Arabidopsis thaliana CBSDUFCH1 – Putative DUF21 domain-containing protein At3g13070, chloroplastic

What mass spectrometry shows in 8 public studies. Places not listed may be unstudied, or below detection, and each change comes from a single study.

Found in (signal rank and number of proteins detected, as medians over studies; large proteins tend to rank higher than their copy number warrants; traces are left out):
  seedling [#2800 of 6300 (2 studies, 1700 to 4000)]
  seed [#3700 of 7800 (1 study)]
  cultured cells [#3300 of 5100 (2 studies, 2400 to 4100)]
  whole plant [#5600 of 10000 (1 study)]

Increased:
  leaves of 28-day-old Arabidopsis thaliana plants | pNHP1 line vs wild type | quantified only in pNHP1 (n=3)
  leaves of 28-day-old Arabidopsis thaliana plants | pNHP2 line vs wild type | quantified only in pNHP2 (n=3)
  whole seedlings of Arabidopsis thaliana Col-0 grown 3 days in the dark | 24 h white light vs 0 h (etiolated) | 2.2-fold (n=3)
  whole seedlings of Arabidopsis thaliana Col-0 grown 3 days in the dark | 72 h white light vs 0 h (etiolated) | 2.6-fold (n=3)